## Protein composition of human seroma fluid

Seroma fluid is the serous liquid that collects in a tissue cavity after surgery or injury, and it is a wound fluid that topically applied nanomaterials can meet. Here it was analysed as a biologically relevant medium for studying which proteins adsorb onto catalytic metal oxide nanoparticles intended for wound healing.

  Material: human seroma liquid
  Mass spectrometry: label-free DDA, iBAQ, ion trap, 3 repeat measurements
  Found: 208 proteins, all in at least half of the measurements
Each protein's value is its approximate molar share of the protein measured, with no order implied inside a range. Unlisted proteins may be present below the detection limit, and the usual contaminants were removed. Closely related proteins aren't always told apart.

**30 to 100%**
gene	accession	description
ALB	P02768	Albumin

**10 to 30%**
gene	protein_id	description
IGHG1	P01857	Immunoglobulin heavy constant gamma 1

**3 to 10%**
gene_name	protein_id	description
IGHA1	P01876	Immunoglobulin heavy constant alpha 1
IGHG2	P01859	Immunoglobulin heavy constant gamma 2
IGKC	P01834	Immunoglobulin kappa constant
IGLC2	P0DOY2	Immunoglobulin lambda constant 2
SERPINA1	P01009	Alpha-1-antitrypsin
TF	P02787	Serotransferrin

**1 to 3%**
symbol	protein_id	protein_name
APOA1	P02647	Apolipoprotein A-I
FGB	P02675	Fibrinogen beta chain
HP	P00738	Haptoglobin
HPX	P02790	Hemopexin
IGKV3-20	P01619	Immunoglobulin kappa variable 3-20
ORM1	P02763	Alpha-1-acid glycoprotein 1
SERPINA3	P01011	Alpha-1-antichymotrypsin
TTR	P02766	Transthyretin

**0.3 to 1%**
gene	protein_id	protein_name
A1BG	P04217	Alpha-1B-glycoprotein
A2M	P01023	Alpha-2-macroglobulin
APOD	P05090	Apolipoprotein D
APOH	P02749	Beta-2-glycoprotein 1
AZGP1	P25311	Zinc-alpha-2-glycoprotein
C3	P01024	Complement C3
CP	P00450	Ceruloplasmin
FGA	P02671	Fibrinogen alpha chain
FGG	P02679	Fibrinogen gamma chain
GC	P02774	Vitamin D-binding protein
IGHM	P01871	Immunoglobulin heavy constant mu
IGHV3-7	P01780	Immunoglobulin heavy variable 3-7
IGKV2-30	P06310	Immunoglobulin kappa variable 2-30
IGKV3-15/IGKV3D-7	P01624	Immunoglobulin kappa variable 3-15
IGKV4-1	P06312	Immunoglobulin kappa variable 4-1
IGLL5/IGLC1	B9A064	Immunoglobulin lambda-like polypeptide 5
ORM2	P19652	Alpha-1-acid glycoprotein 2
SERPINC1	P01008	Antithrombin-III
SERPING1	P05155	Plasma protease C1 inhibitor

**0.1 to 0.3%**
gene_name	protein_id	name
AHSG	P02765	Alpha-2-HS-glycoprotein
AMBP	P02760	Protein AMBP
APCS	P02743	Serum amyloid P-component
APOB	P04114	Apolipoprotein B-100
APOE	P02649	Apolipoprotein E
C4B	P0C0L5	Complement C4-B
C4BPA	P04003	C4b-binding protein alpha chain
C9	P02748	Complement component C9
CFB	P00751	Complement factor B
CFH	P08603	Complement factor H
CLU	P10909	Clusterin
F2	P00734	Prothrombin
FN1	P02751	Fibronectin
GSN	P06396	Gelsolin
HRG	P04196	Histidine-rich glycoprotein
IGHG3	P01860	Immunoglobulin heavy constant gamma 3
IGHV3-15	A0A0B4J1V0	Immunoglobulin heavy variable 3-15
IGHV4-39/IGHV4-59/IGHV4-38-2/…	P01824	Immunoglobulin heavy variable 4-39
IGKV1-5	P01602	Immunoglobulin kappa variable 1-5
IGKV1-8/IGKV1-9	A0A0C4DH67	Immunoglobulin kappa variable 1-8
IGKV2-24/IGKV2D-24	A0A0C4DH68	Immunoglobulin kappa variable 2-24
IGLV1-47/IGLV1-44	P01700	Immunoglobulin lambda variable 1-47
ITIH1	P19827	Inter-alpha-trypsin inhibitor heavy chain H1
ITIH2	P19823	Inter-alpha-trypsin inhibitor heavy chain H2
ITIH4	Q14624	Inter-alpha-trypsin inhibitor heavy chain H4
KNG1	P01042	Kininogen-1
RBP4	P02753	Retinol-binding protein 4
SAA4	P35542	Serum amyloid A-4 protein
SERPINF1	P36955	Pigment epithelium-derived factor
VTN	P04004	Vitronectin

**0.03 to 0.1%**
gene	protein_id	protein
ACTG1/ACTB	P63261	Actin, cytoplasmic 2
AFM	P43652	Afamin
APOA4	P06727	Apolipoprotein A-IV
APOC1	P02654	Apolipoprotein C-I
C1QB	P02746	Complement C1q subcomponent subunit B
C1QC	P02747	Complement C1q subcomponent subunit C
C8A	P07357	Complement component C8 alpha chain
C8G	P07360	Complement component C8 gamma chain
COL1A1	P02452	Collagen alpha-1(I) chain
CRP	P02741	C-reactive protein
HBA1	P69905	Hemoglobin subunit alpha
HBB/HBD	P68871	Hemoglobin subunit beta
IGHA2	P01877	Immunoglobulin heavy constant alpha 2
IGHG4	P01861	Immunoglobulin heavy constant gamma 4
IGHV1-18	A0A0C4DH31	Immunoglobulin heavy variable 1-18
IGHV1-24	A0A0C4DH33	Immunoglobulin heavy variable 1-24
IGHV1-69	P01742	Immunoglobulin heavy variable 1-69
IGHV2-70D	A0A0C4DH43	Immunoglobulin heavy variable 2-70D
IGHV3-74	A0A0B4J1X5	Immunoglobulin heavy variable 3-74
IGHV5-10-1	A0A0J9YXX1	Immunoglobulin heavy variable 5-10-1
IGHV6-1	A0A0B4J1U7	Immunoglobulin heavy variable 6-1
IGKV1-17	P01599	Immunoglobulin kappa variable 1-17
IGLV3-21	P80748	Immunoglobulin lambda variable 3-21
IGLV3-25	P01717	Immunoglobulin lambda variable 3-25
IGLV7-46	A0A075B6I9	Immunoglobulin lambda variable 7-46
JCHAIN	P01591	Immunoglobulin J chain
LUM	P51884	Lumican
PLG	P00747	Plasminogen
PON1	P27169	Serum paraoxonase/arylesterase 1
POSTN	Q15063	Periostin
SERPINA6	P08185	Corticosteroid-binding globulin
SERPIND1	P05546	Heparin cofactor 2
SERPINF2	P08697	Alpha-2-antiplasmin

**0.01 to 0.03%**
gene	accession	description
AGT	P01019	Angiotensinogen
APOA2	P02652	Apolipoprotein A-II
APOL1	O14791	Apolipoprotein L1
C1QA	P02745	Complement C1q subcomponent subunit A
C1S	P09871	Complement C1s subcomponent
C2	P06681	Complement C2
C5	P01031	Complement C5
C8B	P07358	Complement component C8 beta chain
CD5L	O43866	CD5 antigen-like
CFD	P00746	Complement factor D
CFHR1	Q03591	Complement factor H-related protein 1
CFI	P05156	Complement factor I
CLEC3B	P05452	Tetranectin
COL1A2	P08123	Collagen alpha-2(I) chain
COL3A1	P02461	Collagen alpha-1(III) chain
COMP	P49747	Cartilage oligomeric matrix protein
CPB2	Q96IY4	Carboxypeptidase B2
CST3	P01034	Cystatin-C
EFEMP1	Q12805	EGF-containing fibulin-like extracellular matrix protein 1
HPR	P00739	Haptoglobin-related protein
IGFBP6	P24592	Insulin-like growth factor-binding protein 6
IGHD	P01880	Immunoglobulin heavy constant delta
IGHV1-3	A0A0C4DH29	Immunoglobulin heavy variable 1-3
IGHV3-23	P01764	Immunoglobulin heavy variable 3-23
IGHV3-64	A0A075B6Q5	Immunoglobulin heavy variable 3-64
IGKV2D-28/IGKV2-28/IGKV2D-40/…	P01615	Immunoglobulin kappa variable 2D-28
IGKV6-21	A0A0C4DH24	Immunoglobulin kappa variable 6-21
IGLV1-51	P01701	Immunoglobulin lambda variable 1-51
IGLV3-9	A0A075B6K5	Immunoglobulin lambda variable 3-9
ITIH3	Q06033	Inter-alpha-trypsin inhibitor heavy chain H3
KLKB1	P03952	Plasma kallikrein
PGLYRP2	Q96PD5	N-acetylmuramoyl-L-alanine amidase
PLTP	P55058	Phospholipid transfer protein
PROS1	P07225	Vitamin K-dependent protein S
SERPINA4	P29622	Kallistatin
SPP1	P10451	Osteopontin
TGFBI	Q15582	Transforming growth factor-beta-induced protein ig-h3

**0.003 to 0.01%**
gene	protein_id	name
ACTA1/ACTC1/ACTA2/…	P68133	Actin, alpha skeletal muscle
APOM	O95445	Apolipoprotein M
B2M	P61769	Beta-2-microglobulin
C1R	P00736	Complement C1r subcomponent
C4A	P0C0L4	Complement C4-A
C6	P13671	Complement component C6
C7	P10643	Complement component C7
CA1	P00915	Carbonic anhydrase 1
COL6A1	P12109	Collagen alpha-1(VI) chain
COL6A3	P12111	Collagen alpha-3(VI) chain
CPN1	P15169	Carboxypeptidase N catalytic chain
CPN2	P22792	Carboxypeptidase N subunit 2
ECM1	Q16610	Extracellular matrix protein 1
F12	P00748	Coagulation factor XII
FBLN1	P23142	Fibulin-1
FCN3	O75636	Ficolin-3
GPLD1	P80108	Phosphatidylinositol-glycan-specific phospholipase D
GPX3	P22352	Glutathione peroxidase 3
H4C1	P62805	Histone H4
HABP2	Q14520	Factor VII-activating protease
IGFALS	P35858	Insulin-like growth factor-binding protein complex acid labile subunit
IGLV3-10/IGLV3-1	A0A075B6K4	Immunoglobulin lambda variable 3-10
IGLV3-19	P01714	Immunoglobulin lambda variable 3-19
LGALS3BP	Q08380	Galectin-3-binding protein
LRG1	P02750	Leucine-rich alpha-2-glycoprotein
MYH2	Q9UKX2	Myosin-2
MYH7	P12883	Myosin-7
PCOLCE	Q15113	Procollagen C-endopeptidase enhancer 1
PI16	Q6UXB8	Peptidase inhibitor 16
SERPINA7	P05543	Thyroxine-binding globulin
SPARC	P09486	SPARC

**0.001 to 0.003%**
gene_name	accession	description
ALDOA	P04075	Fructose-bisphosphate aldolase A
C1RL	Q9NZP8	Complement C1r subcomponent-like protein
C4BPB	P20851	C4b-binding protein beta chain
CD14	P08571	Monocyte differentiation antigen CD14
COL5A2	P05997	Collagen alpha-2(V) chain
CTSB	P07858	Cathepsin B
F10	P00742	Coagulation factor X
FSTL1	Q12841	Follistatin-related protein 1
IGFBP3	P17936	Insulin-like growth factor-binding protein 3
IGHV3-49	A0A0A0MS15	Immunoglobulin heavy variable 3-49
IGLV9-49	A0A0B4J1Y8	Immunoglobulin lambda variable 9-49
LOX	P28300	Protein-lysine 6-oxidase
MBL2	P11226	Mannose-binding protein C
NFASC	O94856	Neurofascin
QSOX1	O00391	Sulfhydryl oxidase 1
SERPINA5	P05154	Plasma serine protease inhibitor
THBS3	P49746	Thrombospondin-3
THBS4	P35443	Thrombospondin-4

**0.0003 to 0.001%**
gene	protein_id	name
CHI3L1	P36222	Chitinase-3-like protein 1
COL12A1	Q99715	Collagen alpha-1(XII) chain
COL5A1	P20908	Collagen alpha-1(V) chain
F13A1	P00488	Coagulation factor XIII A chain
HTRA1	Q92743	Serine protease HTRA1
IGFBP4	P22692	Insulin-like growth factor-binding protein 4
KIF19	Q2TAC6	Kinesin-like protein KIF19
LPA	P08519	Apolipoprotein(a)
MYH1	P12882	Myosin-1
PKM	P14618	Pyruvate kinase PKM
PRG4	Q92954	Proteoglycan 4
RALGAPA1	Q6GYQ0	Ral GTPase-activating protein subunit alpha-1
SERPINE1	P05121	Plasminogen activator inhibitor 1
TNC	P24821	Tenascin
VCAN	P13611	Versican core protein

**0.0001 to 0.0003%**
symbol	accession	name
COL6A2	P12110	Collagen alpha-2(VI) chain
ENO1	P06733	Alpha-enolase
HSPG2	P98160	Basement membrane-specific heparan sulfate proteoglycan core protein
MXRA5	Q9NR99	Matrix-remodeling-associated protein 5
PSME1	Q06323	Proteasome activator complex subunit 1
SPARCL1	Q14515	SPARC-like protein 1
THBS1	P07996	Thrombospondin-1
TPI1	P60174	Triosephosphate isomerase

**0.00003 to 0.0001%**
symbol	accession	description
FCGBP	Q9Y6R7	IgGFc-binding protein

The fluid resembles plasma: albumin, immunoglobulins, transferrin and protease inhibitors lead the list. Unlike serum, it retains substantial fibrinogen alpha, beta and gamma chains, consistent with an exudate that has not clotted. Fibronectin, gelsolin and complement proteins such as C3 and factor B are also present, as expected for a wound-associated fluid. The three replicates are technical repeats of the same fluid, not separate individuals.